## Aedes aegypti 5571047, Transcription factor MBF1

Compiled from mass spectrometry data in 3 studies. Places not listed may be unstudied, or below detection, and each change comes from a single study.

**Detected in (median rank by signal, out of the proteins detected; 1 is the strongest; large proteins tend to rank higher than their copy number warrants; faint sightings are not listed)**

- larva [rank 250 of 860 (1 study)]
- adult female [rank 280 of 450 (1 study)]
- midgut [rank 810 of 2900 (1 study)]
- testis (Aedes aegypti with Wolbachia pipientis) [rank 1300 of 2400 (1 study)]

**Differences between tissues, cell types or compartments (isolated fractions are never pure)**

- early embryo vs testis — Aedes aegypti — quantified only in testis (n=3)